luc7l, LUC7-like (S. cerevisiae) in Danio rerio [A0A8M2BA63]

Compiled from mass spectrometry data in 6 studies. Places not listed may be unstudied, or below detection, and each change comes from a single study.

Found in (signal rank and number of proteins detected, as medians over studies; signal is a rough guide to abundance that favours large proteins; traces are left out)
- larva	rank 1800 of 6000 (1 study)
- sperm	rank 2100 of 4700 (1 study)
- larval trunk	rank 2900 of 5700 (1 study)
- embryo	rank 3500 of 7700 (1 study)
- liver	rank 3300 of 5200 (1 study)
- PAC2 cells	rank 3900 of 6400 (1 study)